Title: djr-1.1 (Glutathione-independent glyoxalase DJR-1.1), Caenorhabditis elegans

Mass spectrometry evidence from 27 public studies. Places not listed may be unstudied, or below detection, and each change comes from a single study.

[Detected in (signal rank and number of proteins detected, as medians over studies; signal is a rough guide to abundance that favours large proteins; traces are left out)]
embryo  #460 of 1900 (1 study)
whole animal  #910 of 4700 (4 studies, 760 to 1000)
whole body  #1100 of 5100 (7 studies, 640 to 2600)
whole organism  #1000 of 4100 (6 studies, 440 to 1200)
gravid adult  #1100 of 3400 (1 study)
young adult  #1500 of 5200 (2 studies, 1400 to 1500)
adult worm  #970 of 2100 (1 study)
dauer larva  #1200 of 3100 (1 study)
L4 larva  #1900 of 6000 (1 study)
gonad  #1200 of 2500 (1 study)
larva  #1500 of 3300 (1 study)
intestine  #1300 of 2100 (1 study)

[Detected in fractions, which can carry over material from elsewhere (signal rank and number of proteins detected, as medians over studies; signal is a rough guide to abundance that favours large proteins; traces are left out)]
whole-animal lysate, soluble fraction  #810 of 4000 (1 study)
whole animal, insoluble fraction  #1100 of 3900 (1 study)

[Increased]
adult day 10 vs adult day 1 — single whole adult Caenorhabditis elegans worms — 1.6× (n=10)
adult day 10 vs adult day 5 — single whole adult Caenorhabditis elegans worms — 1.7× (n=10)

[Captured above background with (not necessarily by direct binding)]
TEBP-2::GFP IP vs untagged N2 IP — anti-GFP immunoprecipitates from extracts of Caenorhabditis elegans embryos — 2.2× (n=4, technical repeats)

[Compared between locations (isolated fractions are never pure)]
gonad vs intestine, tissue pooled from five worms — Caenorhabditis elegans — 2× higher (n=4)